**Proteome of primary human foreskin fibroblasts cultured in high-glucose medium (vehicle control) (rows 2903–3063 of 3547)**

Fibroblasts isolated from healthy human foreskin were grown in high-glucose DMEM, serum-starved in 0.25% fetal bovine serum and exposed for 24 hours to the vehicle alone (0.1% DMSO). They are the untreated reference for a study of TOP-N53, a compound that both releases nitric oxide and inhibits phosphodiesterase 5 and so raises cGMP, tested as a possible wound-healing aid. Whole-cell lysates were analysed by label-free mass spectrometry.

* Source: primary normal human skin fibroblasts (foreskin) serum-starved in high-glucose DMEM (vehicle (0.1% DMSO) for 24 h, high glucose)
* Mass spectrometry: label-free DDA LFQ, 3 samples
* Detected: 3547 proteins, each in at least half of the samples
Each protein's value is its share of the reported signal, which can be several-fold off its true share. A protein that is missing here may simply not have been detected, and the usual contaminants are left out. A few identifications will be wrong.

| rank | gene name | protein id | name | share (ppm) | seen in |
| --- | --- | --- | --- | --- | --- |
| 2903 | TELO2 | Q9Y4R8 | Telomere length regulation protein TEL2 homolog | 12 | 3/3 |
| 2904 | NCAPH | Q15003 | Condensin complex subunit 2 | 12 | 2/3 |
| 2905 | CTTNBP2NL | Q9P2B4 | CTTNBP2 N-terminal-like protein | 12 | 3/3 |
| 2906 | AACS | Q86V21 | Acetoacetyl-CoA synthetase | 12 | 3/3 |
| 2907 | TAB1 | Q15750 | TGF-beta-activated kinase 1 and MAP3K7-binding protein 1 | 12 | 3/3 |
| 2908 | RTF1 | Q92541 | RNA polymerase-associated protein RTF1 homolog | 12 | 3/3 |
| 2909 | MRPL3 | P09001 | Large ribosomal subunit protein uL3m | 12 | 3/3 |
| 2910 | MCMBP | Q9BTE3 | Mini-chromosome maintenance complex-binding protein | 12 | 3/3 |
| 2911 | WDR36 | Q8NI36 | WD repeat-containing protein 36 | 12 | 3/3 |
| 2912 | DPF2 | Q92785 | Zinc finger protein ubi-d4 | 12 | 3/3 |
| 2913 | NT5DC2 | Q9H857 | 5'-nucleotidase domain-containing protein 2 | 12 | 3/3 |
| 2914 | MIA3 | Q5JRA6 | Transport and Golgi organization protein 1 homolog | 12 | 2/3 |
| 2915 | ATAD3B | Q5T9A4 | ATPase family AAA domain-containing protein 3B | 12 | 3/3 |
| 2916 | TBCE | Q15813 | Tubulin-specific chaperone E | 12 | 3/3 |
| 2917 | EXOSC6 | Q5RKV6 | Exosome complex component MTR3 | 12 | 3/3 |
| 2918 | COLEC12 | Q5KU26 | Collectin-12 | 12 | 2/3 |
| 2919 | HMGN1 | P05114 | Non-histone chromosomal protein HMG-14 | 12 | 3/3 |
| 2920 | DENND10/DENND10P1 | Q8TCE6 | DENN domain-containing protein 10 | 12 | 3/3 |
| 2921 | PCYT2 | Q99447 | Ethanolamine-phosphate cytidylyltransferase | 12 | 3/3 |
| 2922 | FOXK1 | P85037 | Forkhead box protein K1 | 12 | 3/3 |
| 2923 | LCMT1 | Q9UIC8 | Leucine carboxyl methyltransferase 1 | 12 | 3/3 |
| 2924 | TIA1 | P31483 | Cytotoxic granule associated RNA binding protein TIA1 | 12 | 3/3 |
| 2925 | KPNA1 | P52294 | Importin subunit alpha-5 | 12 | 3/3 |
| 2926 | EFEMP2 | O95967 | EGF-containing fibulin-like extracellular matrix protein 2 | 12 | 3/3 |
| 2927 | HOMER3 | Q9NSC5 | Homer protein homolog 3 | 12 | 3/3 |
| 2928 | IKBKB | O14920 | Inhibitor of nuclear factor kappa-B kinase subunit beta | 12 | 3/3 |
| 2929 | EML4 | Q9HC35 | Echinoderm microtubule-associated protein-like 4 | 12 | 2/3 |
| 2930 | COX7A1 | P24310 | Cytochrome c oxidase subunit 7A1, mitochondrial | 12 | 2/3 |
| 2931 | SIGMAR1 | Q99720 | Sigma non-opioid intracellular receptor 1 | 12 | 2/3 |
| 2932 | C12orf57 | Q99622 | Protein C10 | 12 | 3/3 |
| 2933 | GLT8D1 | Q68CQ7 | Glycosyltransferase 8 domain-containing protein 1 | 12 | 3/3 |
| 2934 | FCHO2 | Q0JRZ9 | F-BAR domain only protein 2 | 12 | 3/3 |
| 2935 | VAMP7 | P51809 | Vesicle-associated membrane protein 7 | 12 | 3/3 |
| 2936 | HK2 | P52789 | Hexokinase-2 | 12 | 2/3 |
| 2937 | MRPL16 | Q9NX20 | Large ribosomal subunit protein uL16m | 12 | 3/3 |
| 2938 | DHX36 | Q9H2U1 | ATP-dependent DNA/RNA helicase DHX36 | 12 | 3/3 |
| 2939 | FAM50A/FAM50B | Q14320 | Protein FAM50A | 11 | 3/3 |
| 2940 | THEM6 | Q8WUY1 | Protein THEM6 | 11 | 3/3 |
| 2941 | BAZ1B | Q9UIG0 | Tyrosine-protein kinase BAZ1B | 11 | 3/3 |
| 2942 | UBE3A | Q05086 | Ubiquitin-protein ligase E3A | 11 | 3/3 |
| 2943 | PTGR3 | Q8N4Q0 | Prostaglandin reductase 3 | 11 | 2/3 |
| 2944 | ATP5MJ | P56378 | ATP synthase F(0) complex subunit j, mitochondrial | 11 | 2/3 |
| 2945 | STX8 | Q9UNK0 | Syntaxin-8 | 11 | 3/3 |
| 2946 | TBPL1 | P62380 | TATA box-binding protein-like 1 | 11 | 2/3 |
| 2947 | RPL7L1 | Q6DKI1 | Ribosomal protein uL30-like | 11 | 3/3 |
| 2948 | SLC25A13 | Q9UJS0 | Electrogenic aspartate/glutamate antiporter SLC25A13, mitochondrial | 11 | 3/3 |
| 2949 | TRIM22 | Q8IYM9 | E3 ubiquitin-protein ligase TRIM22 | 11 | 3/3 |
| 2950 | MED23 | Q9ULK4 | Mediator of RNA polymerase II transcription subunit 23 | 11 | 3/3 |
| 2951 | TRIR | Q9BQ61 | Telomerase RNA component interacting RNase | 11 | 3/3 |
| 2952 | PACSIN3 | Q9UKS6 | Protein kinase C and casein kinase substrate in neurons protein 3 | 11 | 3/3 |
| 2953 | XRN1 | Q8IZH2 | 5'-3' exoribonuclease 1 | 11 | 2/3 |
| 2954 | NUMB | P49757 | Protein numb homolog | 11 | 3/3 |
| 2955 | NUDCD3 | Q8IVD9 | NudC domain-containing protein 3 | 11 | 3/3 |
| 2956 | RFC3 | P40938 | Replication factor C subunit 3 | 11 | 3/3 |
| 2957 | DHX57 | Q6P158 | Putative ATP-dependent RNA helicase DHX57 | 11 | 3/3 |
| 2958 | PNKP | Q96T60 | Bifunctional polynucleotide phosphatase/kinase | 11 | 3/3 |
| 2959 | HIKESHI | Q53FT3 | Protein Hikeshi | 11 | 3/3 |
| 2960 | CASP1 | P29466 | Caspase-1 | 11 | 3/3 |
| 2961 | LRSAM1 | Q6UWE0 | E3 ubiquitin-protein ligase LRSAM1 | 11 | 3/3 |
| 2962 | TBK1 | Q9UHD2 | Serine/threonine-protein kinase TBK1 | 11 | 3/3 |
| 2963 | LGALS3BP | Q08380 | Galectin-3-binding protein | 11 | 3/3 |
| 2964 | UBE2E2/UBE2E3/UBE2E1 | Q96LR5 | Ubiquitin-conjugating enzyme E2 E2 | 11 | 3/3 |
| 2965 | GRAMD2B | Q96HH9 | GRAM domain-containing protein 2B | 11 | 3/3 |
| 2966 | RNF20 | Q5VTR2 | E3 ubiquitin-protein ligase BRE1A | 11 | 3/3 |
| 2967 | HDDC2 | Q7Z4H3 | 5'-deoxynucleotidase HDDC2 | 11 | 3/3 |
| 2968 | MTHFD2 | P13995 | Bifunctional methylenetetrahydrofolate dehydrogenase/cyclohydrolase, mitochondrial | 11 | 2/3 |
| 2969 | POLD1 | P28340 | DNA polymerase delta catalytic subunit | 11 | 2/3 |
| 2970 | ATP6V1F | Q16864 | V-type proton ATPase subunit F | 11 | 2/3 |
| 2971 | GAMT | Q14353 | Guanidinoacetate N-methyltransferase | 11 | 3/3 |
| 2972 | RAB11FIP1/RAB11FIP2 | Q6WKZ4 | Rab11 family-interacting protein 1 | 11 | 2/3 |
| 2973 | PANK4 | Q9NVE7 | 4'-phosphopantetheine phosphatase | 11 | 3/3 |
| 2974 | ABRAXAS2 | Q15018 | BRISC complex subunit Abraxas 2 | 11 | 3/3 |
| 2975 | GNPAT | O15228 | Dihydroxyacetone phosphate acyltransferase | 11 | 3/3 |
| 2976 | PPP3CB | P16298 | Serine/threonine-protein phosphatase 2B catalytic subunit beta isoform | 11 | 3/3 |
| 2977 | RBBP9 | O75884 | Serine hydrolase RBBP9 | 11 | 3/3 |
| 2978 | POGLUT1 | Q8NBL1 | Protein O-glucosyltransferase 1 | 11 | 3/3 |
| 2979 | LDLR | P01130 | Low-density lipoprotein receptor | 11 | 3/3 |
| 2980 | SERPINB9 | P50453 | Serpin B9 | 11 | 3/3 |
| 2981 | UBE2G2 | P60604 | Ubiquitin-conjugating enzyme E2 G2 | 11 | 3/3 |
| 2982 | DCK | P27707 | Deoxycytidine kinase | 11 | 3/3 |
| 2983 | POGLUT2 | Q6UW63 | Protein O-glucosyltransferase 2 | 11 | 2/3 |
| 2984 | WDR3 | Q9UNX4 | WD repeat-containing protein 3 | 11 | 3/3 |
| 2985 | MSRA | Q9UJ68 | Mitochondrial peptide methionine sulfoxide reductase | 11 | 2/3 |
| 2986 | DNAAF5 | Q86Y56 | Dynein axonemal assembly factor 5 | 11 | 3/3 |
| 2987 | PI4K2A | Q9BTU6 | Phosphatidylinositol 4-kinase type 2-alpha | 11 | 3/3 |
| 2988 | FAM114A2 | Q9NRY5 | Protein FAM114A2 | 11 | 2/3 |
| 2989 | NHP2 | Q9NX24 | H/ACA ribonucleoprotein complex subunit 2 | 11 | 2/3 |
| 2990 | KCMF1 | Q9P0J7 | E3 ubiquitin-protein ligase KCMF1 | 11 | 3/3 |
| 2991 | CDC23 | Q9UJX2 | Cell division cycle protein 23 homolog | 11 | 3/3 |
| 2992 | IRGQ | Q8WZA9 | Immunity-related GTPase family Q protein | 11 | 3/3 |
| 2993 | DPP4 | P27487 | Dipeptidyl peptidase 4 | 11 | 3/3 |
| 2994 | MAB21L1/MAB21L2 | Q13394 | Putative nucleotidyltransferase MAB21L1 | 11 | 3/3 |
| 2995 | ARMC10 | Q8N2F6 | Armadillo repeat-containing protein 10 | 11 | 3/3 |
| 2996 | PRPS2 | P11908 | Ribose-phosphate pyrophosphokinase 2 | 11 | 3/3 |
| 2997 | DNAJA3 | Q96EY1 | DnaJ homolog subfamily A member 3, mitochondrial | 11 | 3/3 |
| 2998 | NOC4L | Q9BVI4 | Nucleolar complex protein 4 homolog | 11 | 3/3 |
| 2999 | PTDSS1 | P48651 | Phosphatidylserine synthase 1 | 11 | 3/3 |
| 3000 | SYAP1 | Q96A49 | Synapse-associated protein 1 | 11 | 2/3 |
| 3001 | TRHDE | Q9UKU6 | Thyrotropin-releasing hormone-degrading ectoenzyme | 11 | 3/3 |
| 3002 | ABCC4 | O15439 | ATP-binding cassette sub-family C member 4 | 11 | 3/3 |
| 3003 | WIPF1 | O43516 | WAS/WASL-interacting protein family member 1 | 11 | 3/3 |
| 3004 | ARMCX1 | Q9P291 | Armadillo repeat-containing X-linked protein 1 | 11 | 3/3 |
| 3005 | UBE2A | P49459 | Ubiquitin-conjugating enzyme E2 A | 11 | 3/3 |
| 3006 | AGPAT3 | Q9NRZ7 | 1-acyl-sn-glycerol-3-phosphate acyltransferase gamma | 11 | 3/3 |
| 3007 | ITCH | Q96J02 | E3 ubiquitin-protein ligase Itchy homolog | 11 | 2/3 |
| 3008 | CIAO2B | Q9Y3D0 | Cytosolic iron-sulfur assembly component 2B | 11 | 3/3 |
| 3009 | HYPK | Q9NX55 | Huntingtin-interacting protein K | 11 | 3/3 |
| 3010 | RBM26 | Q5T8P6 | RNA-binding protein 26 | 11 | 3/3 |
| 3011 | NDC80 | O14777 | Kinetochore protein NDC80 homolog | 11 | 3/3 |
| 3012 | HRAS | P01112 | GTPase HRas | 11 | 3/3 |
| 3013 | MVK | Q03426 | Mevalonate kinase | 10 | 3/3 |
| 3014 | ASCC2 | Q9H1I8 | Activating signal cointegrator 1 complex subunit 2 | 10 | 3/3 |
| 3015 | PCDHGC3/PCDHGB1/PCDHGB3/… | Q9UN70 | Protocadherin gamma-C3 | 10 | 2/3 |
| 3016 | DHRS3 | O75911 | Short-chain dehydrogenase/reductase 3 | 10 | 3/3 |
| 3017 | SF3B4 | Q15427 | Splicing factor 3B subunit 4 | 10 | 2/3 |
| 3018 | COG7 | P83436 | Conserved oligomeric Golgi complex subunit 7 | 10 | 2/3 |
| 3019 | RANBP6 | O60518 | Ran-binding protein 6 | 10 | 2/3 |
| 3020 | MGAT2 | Q10469 | Alpha-1,6-mannosyl-glycoprotein 2-beta-N-acetylglucosaminyltransferase | 10 | 3/3 |
| 3021 | SDF2 | Q99470 | Stromal cell-derived factor 2 | 10 | 2/3 |
| 3022 | MICU1 | Q9BPX6 | Calcium uptake protein 1, mitochondrial | 10 | 3/3 |
| 3023 | TBRG4 | Q969Z0 | FAST kinase domain-containing protein 4 | 10 | 2/3 |
| 3024 | CDKN2C | P42773 | Cyclin-dependent kinase 4 inhibitor C | 10 | 3/3 |
| 3025 | COBLL1 | Q53SF7 | Cordon-bleu protein-like 1 | 10 | 3/3 |
| 3026 | NOC3L | Q8WTT2 | Nucleolar complex protein 3 homolog | 10 | 3/3 |
| 3027 | BNIP2 | Q12982 | BCL2/adenovirus E1B 19 kDa protein-interacting protein 2 | 10 | 3/3 |
| 3028 | GPX1 | P07203 | Glutathione peroxidase 1 | 10 | 3/3 |
| 3029 | FBN2 | P35556 | Fibrillin-2 | 10 | 3/3 |
| 3030 | ELOVL5 | Q9NYP7 | Very long chain fatty acid elongase 5 | 10 | 3/3 |
| 3031 | CYP20A1 | Q6UW02 | Cytochrome P450 20A1 | 10 | 3/3 |
| 3032 | COMMD8 | Q9NX08 | COMM domain-containing protein 8 | 10 | 3/3 |
| 3033 | ATP6AP2 | O75787 | Renin receptor | 10 | 3/3 |
| 3034 | RDH14 | Q9HBH5 | Retinol dehydrogenase 14 | 10 | 3/3 |
| 3035 | DUS2 | Q9NX74 | tRNA-dihydrouridine(20) synthase [NAD(P)+]-like | 10 | 3/3 |
| 3036 | ARMC1 | Q9NVT9 | Armadillo repeat-containing protein 1 | 10 | 3/3 |
| 3037 | CALHM5 | Q8N5C1 | Calcium homeostasis modulator protein 5 | 10 | 3/3 |
| 3038 | STXBP5 | Q5T5C0 | Syntaxin-binding protein 5 | 10 | 3/3 |
| 3039 | TST | Q16762 | Thiosulfate sulfurtransferase | 10 | 2/3 |
| 3040 | SCAMP4 | Q969E2 | Secretory carrier-associated membrane protein 4 | 10 | 3/3 |
| 3041 | RANBP9 | Q96S59 | Ran-binding protein 9 | 10 | 3/3 |
| 3042 | USP4 | Q13107 | Ubiquitin carboxyl-terminal hydrolase 4 | 10 | 3/3 |
| 3043 | CDC42EP2 | O14613 | Cdc42 effector protein 2 | 10 | 3/3 |
| 3044 | TRIM32 | Q13049 | E3 ubiquitin-protein ligase TRIM32 | 10 | 2/3 |
| 3045 | WBP11 | Q9Y2W2 | WW domain-binding protein 11 | 10 | 3/3 |
| 3046 | GET4 | Q7L5D6 | Golgi to ER traffic protein 4 homolog | 9.9 | 3/3 |
| 3047 | NUFIP2 | Q7Z417 | FMR1-interacting protein NUFIP2 | 9.8 | 3/3 |
| 3048 | MIX23 | Q4VC31 | Protein MIX23 | 9.8 | 3/3 |
| 3049 | MAP2K4 | P45985 | Dual specificity mitogen-activated protein kinase kinase 4 | 9.8 | 3/3 |
| 3050 | TIMM8A | O60220 | Mitochondrial import inner membrane translocase subunit Tim8 A | 9.8 | 2/3 |
| 3051 | MAD2L1 | Q13257 | Mitotic spindle assembly checkpoint protein MAD2A | 9.8 | 2/3 |
| 3052 | NIPSNAP2 | O75323 | Protein NipSnap homolog 2 | 9.8 | 2/3 |
| 3053 | UBASH3B | Q8TF42 | Ubiquitin-associated and SH3 domain-containing protein B | 9.7 | 2/3 |
| 3054 | SGSH | P51688 | N-sulphoglucosamine sulphohydrolase | 9.7 | 3/3 |
| 3055 | RUSF1 | Q96GQ5 | RUS family member 1 | 9.6 | 3/3 |
| 3056 | SCAF8 | Q9UPN6 | SR-related and CTD-associated factor 8 | 9.6 | 3/3 |
| 3057 | GSTZ1 | O43708 | Maleylacetoacetate isomerase | 9.6 | 3/3 |
| 3058 | TRIP4 | Q15650 | Activating signal cointegrator 1 | 9.6 | 3/3 |
| 3059 | MCCC1 | Q96RQ3 | Methylcrotonoyl-CoA carboxylase subunit alpha, mitochondrial | 9.6 | 3/3 |
| 3060 | TCF25 | Q9BQ70 | Ribosome quality control complex subunit TCF25 | 9.5 | 3/3 |
| 3061 | GULP1 | Q9UBP9 | PTB domain-containing engulfment adapter protein 1 | 9.5 | 3/3 |
| 3062 | OSBPL11 | Q9BXB4 | Oxysterol-binding protein-related protein 11 | 9.5 | 3/3 |
| 3063 | NDUFA3 | O95167 | NADH dehydrogenase [ubiquinone] 1 alpha subcomplex subunit 3 | 9.5 | 3/3 |